# Arabidopsis thaliana Phospholipase D alpha 1 (PLDALPHA1)

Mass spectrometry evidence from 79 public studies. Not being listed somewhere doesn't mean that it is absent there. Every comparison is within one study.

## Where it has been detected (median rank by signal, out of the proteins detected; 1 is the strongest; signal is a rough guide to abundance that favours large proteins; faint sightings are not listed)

- leaf epidermis	no. 15 of 3700 (1 study)
- leaf epidermis (Arabidopsis thaliana with Fusarium graminearum)	no. 18 of 3600 (1 study)
- cell suspension culture	no. 100 of 4800 (1 study)
- leaf trichomes	no. 65 of 940 (1 study)
- root	no. 180 of 5700 (6 studies, 67 to 740)
- cultured cells	no. 240 of 3500 (3 studies, 57 to 700)
- whole plant	no. 280 of 4600 (5 studies, 130 to 3300)
- seedling	no. 380 of 3800 (19 studies, middle half 200 to 460)
- leaf	no. 340 of 2300 (16 studies, middle half 170 to 480)
- seedling (Arabidopsis thaliana with Actinacidiphila cocklensis)	no. 360 of 2400 (1 study)
- seedling (Arabidopsis thaliana with Actinacidiphila bryophytorum)	no. 380 of 2400 (1 study)
- shoot	no. 540 of 4400 (5 studies, 160 to 850)
- embryo	no. 460 of 1900 (1 study)
- rosette	no. 530 of 2500 (5 studies, 130 to 900)
- seed	no. 500 of 1400 (3 studies, 280 to 530)
- mature pollen	no. 2500 of 3700 (1 study)

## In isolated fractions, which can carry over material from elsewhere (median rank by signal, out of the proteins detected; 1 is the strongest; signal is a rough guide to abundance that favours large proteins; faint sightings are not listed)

- leaf, cell wall	no. 17 of 2300 (1 study)
- hypocotyl, cytosol	no. 91 of 2900 (1 study)
- cotyledon, soluble fraction	no. 85 of 1800 (1 study)
- cell suspension culture, soluble fraction	no. 180 of 6000 (1 study)
- hypocotyl, membranes	no. 77 of 910 (1 study)
- leaf, Golgi apparatus	no. 110 of 730 (1 study)
- inflorescence, nuclei-enriched extract	no. 320 of 3200 (1 study)
- leaf, ammonium sulfate fraction	no. 220 of 1300 (1 study)
- leaf, membranes	no. 300 of 2000 (2 studies, 250 to 350)
- leaf, apoplastic fluid	no. 240 of 1300 (1 study)
- seed, monosomes	no. 740 of 6300 (1 study)
- leaf apoplast, apoplastic fluid	no. 460 of 1800 (1 study)
- seed, polysomes	no. 890 of 5300 (1 study)
- root, plasma membrane	no. 860 of 4800 (1 study)
- leaf apoplast, apoplastic fluid (Arabidopsis thaliana with Albugo candida)	no. 560 of 2000 (1 study)
- leaf apoplast, apoplastic fluid (Arabidopsis thaliana with Albugo laibachii)	no. 560 of 2000 (1 study)
- cultured cells, clathrin-coated vesicles	no. 840 of 3400 (1 study)

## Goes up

- iron deficiency vs control, in rosette leaves of hydroponically grown Arabidopsis thaliana Col-0 plants: 1.6x (n=4)
- pNHP2 line vs wild type, in leaves of 28-day-old Arabidopsis thaliana plants: 1.5x (n=3)
- lincomycin vs untreated, in Col-0, in 6-day-old Arabidopsis thaliana Col-0 seedlings: 1.7x (n=3)
- nitrogen starvation vs control with nitrogen, in atg5 knockout, in Arabidopsis thaliana plants: 1.5x (n=4)
- nitrogen starvation vs control with nitrogen, in atg7 knockout, in Arabidopsis thaliana plants: 1.5x (n=4)
- nitrogen starvation vs control with nitrogen, in atg8 nine-gene mutant, in Arabidopsis thaliana plants: 1.5x (n=4)

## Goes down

- proUBQ10::sfGFP-MfnG (OMY-producing) vs wild type, in roots of 14-day-old Arabidopsis thaliana seedlings grown on MS Gelzan plates: 1.6x (n=3)

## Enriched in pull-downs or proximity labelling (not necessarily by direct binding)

- NRPD1-3xFLAG pull-down vs nrpd1-3 mutant without tag, in anti-FLAG pull-downs from flowers of Arabidopsis thaliana: 5.2x (n=3)
- SPL-GFP anti-GFP pull-down vs input, in anti-GFP pull-downs from nuclear extracts of induced inflorescences of Arabidopsis thaliana pSPL:SPL-GFP pAP1:AP1-GR ap1 cal plants at 9 days after induction vs nuclear extracts of induced inflorescences of Arabidopsis thaliana pSPL:SPL-GFP pAP1:AP1-GR ap1 cal plants at 9 days after induction: 4.7x (n=4)
- nuclear TurboID-YFP-NLS vs wild type, both with 50 µM biotin for 3 h, in streptavidin pull-downs from 5-day-old Arabidopsis thaliana seedlings: 2.3x (n=3)
- BIN2-YFP-TurboID vs YFP-YFP-TurboID proximity labeling, in transgenic Arabidopsis thaliana seedlings expressing TurboID fusions, grown 16 days on 14N or 15N medium: 2.4x (n=2)
- PNET1-TurboID pull-down vs wild type, in streptavidin pull-downs of biotinylated proteins from 4-day-old Arabidopsis thaliana seedlings: 19x (n=2)
- m7GTP cap pull-down vs blank agarose bead control, mock-inoculated, in m7GTP cap pull-downs from whole eif4e1 knockout Arabidopsis thaliana plants vs blank agarose bead pull-downs from whole eif4e1 knockout Arabidopsis thaliana plants: quantified only in KO mock cap (n=2)